**TGGT1_208450 protease inhibitor PI2, Toxoplasma gondii**

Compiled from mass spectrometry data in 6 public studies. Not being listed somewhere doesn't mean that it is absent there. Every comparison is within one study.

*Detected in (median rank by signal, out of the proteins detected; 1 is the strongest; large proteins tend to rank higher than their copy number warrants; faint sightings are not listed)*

- cultured cells [no. 630 of 2600 (1 study)]
- tachyzoites [no. 1000 of 4400 (3 studies, 800 to 1300)]

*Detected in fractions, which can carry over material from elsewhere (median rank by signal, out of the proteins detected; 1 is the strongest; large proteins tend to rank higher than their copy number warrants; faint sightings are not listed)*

- tachyzoites, vesicle-depleted supernatant [no. 140 of 510 (1 study)]

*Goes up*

- cultured human cells | Toxoplasma gondii infection vs uninfected | quantified only in infected (n=6)
- Toxoplasma gondii GT1 tachyzoites purified from infected human foreskin fibroblast cultures | iron depletion (deferoxamine) vs control | 3.2x (n=3)